Serum lipids in male C57BL/6J mice on a high-fat versus a low-fat diet

Male C57BL/6J mice were fed either a high-fat diet (60% of calories from fat) or a matched low-fat diet (10% of calories from fat) for nine weeks, and lipids were extracted from serum collected by cardiac puncture. Lipids were profiled by reversed-phase liquid chromatography with positive-mode electrospray and time-of-flight mass spectrometry. Eight lipid species were tested.

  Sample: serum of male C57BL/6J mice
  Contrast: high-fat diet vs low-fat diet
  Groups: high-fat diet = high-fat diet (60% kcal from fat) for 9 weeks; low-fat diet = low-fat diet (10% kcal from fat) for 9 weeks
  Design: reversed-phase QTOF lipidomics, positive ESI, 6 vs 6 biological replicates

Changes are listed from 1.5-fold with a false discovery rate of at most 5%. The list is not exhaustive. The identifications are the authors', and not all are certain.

Of 8 compounds compared, none was higher and 1 lower in “high-fat diet” than in “low-fat diet”.

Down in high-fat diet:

| compound | fold | replicates agreeing |
| --- | --- | --- |
| PC 16:0_16:1 | 3.3× | 6/6 |

Phosphatidylcholine 16:0_16:1, which carries palmitoleic acid (16:1), falls with high-fat feeding. The body makes palmitoleate mainly by de novo lipogenesis followed by SCD1 desaturation, and a diet rich in fat tends to suppress both.